## PF3D7_1123000 (SANT domain-containing protein), Plasmodium falciparum

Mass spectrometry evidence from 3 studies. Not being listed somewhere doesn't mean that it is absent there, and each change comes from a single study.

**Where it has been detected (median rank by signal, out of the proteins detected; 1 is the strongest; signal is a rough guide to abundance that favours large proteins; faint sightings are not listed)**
• cultured cells	rank 2000 of 3800 (2 studies, 1800 to 2300)
• asexual blood stage (Plasmodium falciparum with Homo sapiens)	rank 3100 of 5900 (1 study)
• gametocytes	rank 3300 of 4700 (1 study)

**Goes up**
• GID2 knockout vs wild type, in Plasmodium falciparum parasites in cultured human red blood cells, whole cell lysate: 1.6-fold (n=5)

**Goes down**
• GD1 knockout vs wild type, day 5, in Plasmodium falciparum gametocytes in cultured human red blood cells: 1.6-fold (n=5)